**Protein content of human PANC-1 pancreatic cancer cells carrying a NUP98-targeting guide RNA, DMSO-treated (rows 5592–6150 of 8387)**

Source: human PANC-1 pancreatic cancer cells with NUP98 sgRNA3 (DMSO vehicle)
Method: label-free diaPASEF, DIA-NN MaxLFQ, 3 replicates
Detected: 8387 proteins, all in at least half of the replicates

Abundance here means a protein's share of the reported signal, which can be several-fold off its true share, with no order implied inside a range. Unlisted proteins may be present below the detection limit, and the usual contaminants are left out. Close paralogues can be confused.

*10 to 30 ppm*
ABCC10 [Q5T3U5]; ABHD17B [Q5VST6]; ABHD6 [Q9BV23]; ACAD10 [Q6JQN1]; ACP6 [Q9NPH0]; ACSF2 [Q96CM8]; ACSS2 [Q9NR19]; ADCY9 [O60503]; ADSS1 [Q8N142]; AFG1L [Q8WV93]; AGO1 [Q9UL18]; AGPAT2 [O15120]; AIRIM [Q9NX04]; AK4 [P27144]; ALG11 [Q2TAA5]; ALG6 [Q9Y672]; AMBRA1 [Q9C0C7]; AMDHD2 [Q9Y303]; ANAPC16 [Q96DE5]; ANKRD13A [Q8IZ07]; ANKRD16 [Q6P6B7]; ANKRD27 [Q96NW4]; ANKRD39 [Q53RE8]; ANKS1A [Q92625]; AP1S2 [P56377]; AP4B1 [Q9Y6B7]; AP5Z1 [O43299].
APC [P25054]; ARHGAP26 [Q9UNA1]; ARHGEF5 [Q12774]; ARID1B [Q8NFD5]; ARL15 [Q9NXU5]; ARL2BP [Q9Y2Y0]; ARNT [P27540]; ARPIN [Q7Z6K5]; ARRDC1 [Q8N5I2]; ARSB [P15848]; ARSK [Q6UWY0]; ARV1 [Q9H2C2]; ASB1 [Q9Y576]; ASS1 [P00966]; ATF7IP [Q6VMQ6]; ATG10 [Q9H0Y0]; ATG2A [Q2TAZ0]; ATP11A [P98196]; ATP1A3 [P13637]; ATP6V1B1 [P15313]; ATXN3 [P54252]; AVEN [Q9NQS1]; BAP1 [Q92560]; BCL2L12 [Q9HB09]; BCL7B [Q9BQE9]; BCL7C [Q8WUZ0]; BLOC1S4 [Q9NUP1].
BMP2K [Q9NSY1]; BOLA3 [Q53S33]; BPGM [P07738]; BRD1 [O95696]; BRD7 [Q9NPI1]; BSCL2 [Q96G97]; BTD [P43251]; C15orf40 [Q8WUR7]; C19orf12 [Q9NSK7]; C1orf174 [Q8IYL3]; C1orf226 [A1L170]; C5orf24 [Q7Z6I8]; CACNA2D1 [P54289]; CAPN5 [O15484]; CARS2 [Q9HA77]; CASP4 [P49662]; CASTOR2 [A6NHX0]; CBLL1 [Q75N03]; CBR4 [Q8N4T8]; CBX4 [O00257]; CCDC25 [Q86WR0]; CCDC32 [Q9BV29]; CCDC43 [Q96MW1]; CCDC92 [Q53HC0]; CCNL1 [Q9UK58]; CD58 [P19256]; CD99 [P14209].
CDC42EP1 [Q00587]; CDC45 [O75419]; CDH1 [P12830]; CDK11A [Q9UQ88]; CDR2 [Q01850]; CEMIP2 [Q9UHN6]; CENPM [Q9NSP4]; CENPO [Q9BU64]; CENPS [Q8N2Z9]; CHD3 [Q12873]; CHD7 [Q9P2D1]; CHN1 [P15882]; CHPF2 [Q9P2E5]; CIAO3 [Q9H6Q4]; CIC [Q96RK0]; CINP [Q9BW66]; CLCN5 [P51795]; CLSPN [Q9HAW4]; CNNM2 [Q9H8M5]; CNNM3 [Q8NE01]; CNNM4 [Q6P4Q7]; CNST [Q6PJW8]; COQ8B [Q96D53]; COX11 [Q9Y6N1]; CRELD1 [Q96HD1]; CROT [Q9UKG9]; CRTC1 [Q6UUV9].
CRTC2 [Q53ET0]; CSNK1G1 [Q9HCP0]; CSPG4 [Q6UVK1]; CSTF2T [Q9H0L4]; CTC1 [Q2NKJ3]; CTIF [O43310]; CTPS2 [Q9NRF8]; CUEDC2 [Q9H467]; CXorf38 [Q8TB03]; CYB561D2 [O14569]; CYB5R4 [Q7L1T6]; CYP2S1 [Q96SQ9]; DCAF6 [Q58WW2]; DCLK2 [Q8N568]; DCP2 [Q8IU60]; DDX59 [Q5T1V6]; DDX60 [Q8IY21]; DENND3 [A2RUS2]; DENND4C [Q5VZ89]; DGUOK [Q16854]; DHTKD1 [Q96HY7]; DMAC2 [Q9NW81]; DMAC2L [Q99766]; DMXL1 [Q9Y485]; DNA2 [P51530]; DNAAF2 [Q9NVR5]; DNAJB2 [P25686].
DNAJC1 [Q96KC8]; DNAL1 [Q4LDG9]; DNASE1L1 [P49184]; DTX3 [Q8N9I9]; DTX3L [Q8TDB6]; DUS3L [Q96G46]; DUSP11 [O75319]; DYNC2I1 [Q8WVS4]; DYRK1A [Q13627]; E2F4 [Q16254]; EEF2K [O00418]; EHMT1 [Q9H9B1]; EHMT2 [Q96KQ7]; ELFN1 [P0C7U0]; ENDOG [Q14249]; ENOSF1 [Q7L5Y1]; ERCC1 [P07992]; ERO1B [Q86YB8]; ESRP2 [Q9H6T0]; ESS2 [Q96DF8]; ETV6 [P41212]; EVA1B [Q9NVM1]; EXOG [Q9Y2C4]; EXT2 [Q93063]; F8A1 [P23610]; FAM107B [Q9H098]; FAM111B [Q6SJ93].
FAM20B [O75063]; FAM221A [A4D161]; FAM32A [Q9Y421]; FAM8A1 [Q9UBU6]; FAM98C [Q17RN3]; FANCG [O15287]; FARP1 [Q9Y4F1]; FASTKD1 [Q53R41]; FBXO28 [Q9NVF7]; FBXO30 [Q8TB52]; FBXO4 [Q9UKT5]; FCGRT [P55899]; FCHSD1 [Q86WN1]; FEM1B [Q9UK73]; FGGY [Q96C11]; FHL1 [Q13642]; FKBP1B [P68106]; FKRP [Q9H9S5]; FLVCR1 [Q9Y5Y0]; FMNL1 [O95466]; FOXJ3 [Q9UPW0]; FOXRED2 [Q8IWF2]; FUOM [A2VDF0]; GALNT13 [Q8IUC8]; GAS2L3 [Q86XJ1]; GCHFR [P30047]; GDAP1 [Q8TB36].
GDE1 [Q9NZC3]; GDF15 [Q99988]; GDPGP1 [Q6ZNW5]; GEN1 [Q17RS7]; GHDC [Q8N2G8]; GID4 [Q8IVV7]; GK [P32189]; GLCE [O94923]; GLIPR1 [P48060]; GLMP [Q8WWB7]; GMIP [Q9P107]; GNAO1 [P09471]; GNB1L [Q9BYB4]; GOLGA7 [Q7Z5G4]; GPN3 [Q9UHW5]; GPRASP2 [Q96D09]; GPS2 [Q13227]; GTPBP3 [Q969Y2]; HAUS2 [Q9NVX0]; HAUS6 [Q7Z4H7]; HEATR6 [Q6AI08]; HECTD4 [Q9Y4D8]; HELZ2 [Q9BYK8]; HINT3 [Q9NQE9]; HMG20B [Q9P0W2]; HMGXB3 [Q12766]; HOMER3 [Q9NSC5].
HOXB6 [P17509]; HOXC13 [P31276]; HPDL [Q96IR7]; HPS1 [Q92902]; IBTK [Q9P2D0]; IFT122 [Q9HBG6]; IFT140 [Q96RY7]; IFT22 [Q9H7X7]; IFT46 [Q9NQC8]; IGSF8 [Q969P0]; IMPACT [Q9P2X3]; INO80B [Q9C086]; INO80E [Q8NBZ0]; INPP1 [P49441]; INPP4A [Q96PE3]; INTS12 [Q96CB8]; IQGAP2 [Q13576]; IRAK4 [Q9NWZ3]; ISCA1 [Q9BUE6]; ITM2B [Q9Y287]; JAM3 [Q9BX67]; KAT8 [Q9H7Z6]; KBTBD2 [Q8IY47]; KCNMA1 [Q12791]; KCTD18 [Q6PI47]; KDM1B [Q8NB78]; KDM4B [O94953].
KDM5B [Q9UGL1]; KDM5C [P41229]; KIF18A [Q8NI77]; KIF1C [O43896]; KIN [O60870]; KLHL14 [Q9P2G3]; KRTCAP2 [Q8N6L1]; LAGE3 [Q14657]; LDLRAP1 [Q5SW96]; LGMN [Q99538]; LIG4 [P49917]; LILRA6 [Q6PI73]; LLGL2 [Q6P1M3]; LMBRD1 [Q9NUN5]; LPIN2 [Q92539]; LRFN4 [Q6PJG9]; LRIF1 [Q5T3J3]; LRP11 [Q86VZ4]; LRRC8A [Q8IWT6]; LRRC8D [Q7L1W4]; LYRM2 [Q9NU23]; LYST [Q99698]; MAD2L1BP [Q15013]; MAML2 [Q8IZL2]; MAN2C1 [Q9NTJ4]; MAP2K7 [O14733]; MAP3K6 [O95382].
MAP4K5 [Q9Y4K4]; MARF1 [Q9Y4F3]; MAX [P61244]; MBLAC2 [Q68D91]; MCRIP2 [Q9BUT9]; MCUR1 [Q96AQ8]; MED10 [Q9BTT4]; MED22 [Q15528]; MED30 [Q96HR3]; METTL15 [A6NJ78]; METTL9 [Q9H1A3]; MFSD14B [Q5SR56]; MIB1 [Q86YT6]; MICA [Q29983]; MICAL3 [Q7RTP6]; MIDEAS [Q6PJG2]; MIER1 [Q8N108]; MINDY3 [Q9H8M7]; MKRN2 [Q9H000]; MLKL [Q8NB16]; MMAA [Q8IVH4]; MON1A [Q86VX9]; MREG [Q8N565]; MSL1 [Q68DK7]; MSRB2 [Q9Y3D2]; MT-ND1 [P03886]; MTF1 [Q14872].
MTRES1 [Q9P0P8]; MUS81 [Q96NY9]; MXRA7 [P84157]; MYL9 [P24844]; MZT1 [Q08AG7]; N4BP2 [Q86UW6]; NAB1 [Q13506]; NACC2 [Q96BF6]; NCBP2AS2 [Q69YL0]; NCOA4 [Q13772]; NDOR1 [Q9UHB4]; NDRG1 [Q92597]; NDUFV3 [P56181]; NECAP1 [Q8NC96]; NEK6 [Q9HC98]; NEMP1 [O14524]; NFIA [Q12857]; NGRN [Q9NPE2]; NHSL3 [Q9P206]; NID1 [P14543]; NKIRAS1 [Q9NYS0]; NKIRAS2 [Q9NYR9]; NOCT [Q9UK39]; NOS1AP [O75052]; NR2F2 [P24468]; NRM [Q8IXM6]; NSMCE1 [Q8WV22].
NSMCE2 [Q96MF7]; NTSR1 [P30989]; NUDT12 [Q9BQG2]; NUDT14 [O95848]; NXT1 [Q9UKK6]; OFD1 [O75665]; OPA3 [Q9H6K4]; OPHN1 [O60890]; ORC6 [Q9Y5N6]; OSGEPL1 [Q9H4B0]; OTUB2 [Q96DC9]; OTUD7B [Q6GQQ9]; PAAT [Q9H8K7]; PABPC1L [Q4VXU2]; PANK2 [Q9BZ23]; PARD3 [Q8TEW0]; PARP12 [Q9H0J9]; PATJ [Q8NI35]; PAX2 [Q02962]; PAXIP1 [Q6ZW49]; PBRM1 [Q86U86]; PCDHB10 [Q9UN67]; PCMTD1 [Q96MG8]; PCNX3 [Q9H6A9]; PDCD4 [Q53EL6]; PDZD8 [Q8NEN9]; PEX1 [O43933].
PEX26 [Q7Z412]; PGAP4 [Q9BRR3]; PGGT1B [P53609]; PHC3 [Q8NDX5]; PIGX [Q8TBF5]; PIK3CA [P42336]; PIP4K2B [P78356]; PIP4P1 [Q86T03]; PJA2 [O43164]; PKNOX1 [P55347]; PLCG2 [P16885]; PLCH2 [O75038]; PLEKHG3 [A1L390]; PLEKHO2 [Q8TD55]; PLGRKT [Q9HBL7]; PLSCR1 [O15162]; PM20D2 [Q8IYS1]; PNKD [Q8N490]; POLG2 [Q9UHN1]; POLR1H [Q9P1U0]; POLR3D [P05423]; POMGNT2 [Q8NAT1]; POT1 [Q9NUX5]; POTEI [P0CG38]; PPIP5K1 [Q6PFW1]; PPP1R16A [Q96I34]; PPP1R35 [Q8TAP8].
PPP6R2 [O75170]; PRAG1 [Q86YV5]; PRELID1 [Q9Y255]; PRELID3B [Q9Y3B1]; PRR11 [Q96HE9]; PRUNE1 [Q86TP1]; PRXL2B [Q8TBF2]; PRXL2C [Q7RTV5]; PTAR1 [Q7Z6K3]; PTER [Q96BW5]; PTOV1 [Q86YD1]; PTPRK [Q15262]; PUS3 [Q9BZE2]; PWWP2A [Q96N64]; R3HDM4 [Q96D70]; RAB27B [O00194]; RAB8B [Q92930]; RAC3 [P60763]; RALBP1 [Q15311]; RALGAPA1 [Q6GYQ0]; RANBP6 [O60518]; RAP1GAP2 [Q684P5]; RARA [P10276]; RBIS [Q8N0T1]; RBL1 [P28749]; RBMS2 [Q15434]; REEP6 [Q96HR9].
RFLNB [Q8N5W9]; RGPD8 [O14715]; RGS20 [O76081]; RINT1 [Q6NUQ1]; RMI2 [Q96E14]; RNF169 [Q8NCN4]; RNF220 [Q5VTB9]; RNF5 [Q99942]; RNPC3 [Q96LT9]; RP9 [Q8TA86]; RPUSD4 [Q96CM3]; RTTN [Q86VV8]; RUFY3 [Q7L099]; SATB2 [Q9UPW6]; SBF1 [O95248]; SDHD [O14521]; SELENOH [Q8IZQ5]; SELENOM [Q8WWX9]; SELENOS [Q9BQE4]; SENP6 [Q9GZR1]; SERINC5 [Q86VE9]; SETD1A [O15047]; SFXN2 [Q96NB2]; SGTB [Q96EQ0]; SH2D5 [Q6ZV89]; SH3BP1 [Q9Y3L3]; SHARPIN [Q9H0F6].
SHKBP1 [Q8TBC3]; SHPRH [Q149N8]; SIDT2 [Q8NBJ9]; SIK3 [Q9Y2K2]; SINHCAF [Q9NP50]; SIPA1L3 [O60292]; SKA1 [Q96BD8]; SLC12A4 [Q9UP95]; SLC19A1 [P41440]; SLC20A1 [Q8WUM9]; SLC25A26 [Q70HW3]; SLC25A35 [Q3KQZ1]; SLC30A5 [Q8TAD4]; SLC30A6 [Q6NXT4]; SLC38A1 [Q9H2H9]; SLC39A6 [Q13433]; SLC39A7 [Q92504]; SLCO4A1 [Q96BD0]; SLU7 [O95391]; SLX4 [Q8IY92]; SMYD2 [Q9NRG4]; SNX14 [Q9Y5W7]; SORBS1 [Q9BX66]; SPA17 [Q15506]; SPG7 [Q9UQ90]; SPTY2D1 [Q68D10]; SQLE [Q14534].
SREBF1 [P36956]; SSH1 [Q8WYL5]; STBD1 [O95210]; STIM2 [Q9P246]; STK11IP [Q8N1F8]; STK17A [Q9UEE5]; STK25 [O00506]; STX10 [O60499]; STX16 [O14662]; STX2 [P32856]; STYX [Q8WUJ0]; SUSD2 [Q9UGT4]; SYNE3 [Q6ZMZ3]; SYNGR2 [O43760]; SYNJ1 [O43426]; SYNRG [Q9UMZ2]; TAB2 [Q9NYJ8]; TACC1 [O75410]; TADA1 [Q96BN2]; TADA3 [O75528]; TAPT1 [Q6NXT6]; TASOR2 [Q5VWN6]; TBX1 [O43435]; TBX2 [Q13207]; TCF20 [Q9UGU0]; TDG [Q13569]; TEN1 [Q86WV5].
TERF2IP [Q9NYB0]; TEX2 [Q8IWB9]; TFDP1 [Q14186]; TFPT [P0C1Z6]; THTPA [Q9BU02]; TLE5 [Q08117]; TM7SF2 [O76062]; TM9SF1 [O15321]; TMEM115 [Q12893]; TMEM120A [Q9BXJ8]; TMEM209 [Q96SK2]; TMEM245 [Q9H330]; TMEM256 [Q8N2U0]; TMEM62 [Q0P6H9]; TMEM63B [Q5T3F8]; TMEM87B [Q96K49]; TMT1B [Q6UX53]; TNFAIP8 [O95379]; TNFRSF10B [O14763]; TNRC6A [Q8NDV7]; TRABD [Q9H4I3]; TRAFD1 [O14545]; TRAPPC10 [P48553]; TRAPPC13 [A5PLN9]; TRAPPC9 [Q96Q05]; TRIM11 [Q96F44]; TRIM13 [O60858].
TRIM24 [O15164]; TRIM32 [Q13049]; TRIM4 [Q9C037]; TRIM44 [Q96DX7]; TRIM59 [Q8IWR1]; TRIM68 [Q6AZZ1]; TRMT61B [Q9BVS5]; TRPS1 [Q9UHF7]; TSEN2 [Q8NCE0]; TTC5 [Q8N0Z6]; TUT7 [Q5VYS8]; TYW1 [Q9NV66]; UBE2E2 [Q96LR5]; UBE2J1 [Q9Y385]; UBXN6 [Q9BZV1]; UMAD1 [C9J7I0]; USP12 [O75317]; USP32 [Q8NFA0]; VEZT [Q9HBM0]; VMP1 [Q96GC9]; VPS13A [Q96RL7]; VPS13D [Q5THJ4]; VPS37A [Q8NEZ2]; VRK3 [Q8IV63]; WAC [Q9BTA9]; WDR41 [Q9HAD4]; WWP2 [O00308].
XPC [Q01831]; XYLT2 [Q9H1B5]; YAE1 [Q9NRH1]; ZDHHC17 [Q8IUH5]; ZDHHC4 [Q9NPG8]; ZDHHC5 [Q9C0B5]; ZFP36 [P26651]; ZFP36L2 [P47974]; ZFYVE21 [Q9BQ24]; ZFYVE27 [Q5T4F4]; ZMYND11 [Q15326]; ZNF143 [P52747]; ZNF195 [O14628]; ZNF525 [Q8N782]; ZNF562 [Q6V9R5]; ZNF579 [Q8NAF0]; ZNF629 [Q9UEG4]; ZNF768 [Q9H5H4]; ZYG11B [Q9C0D3].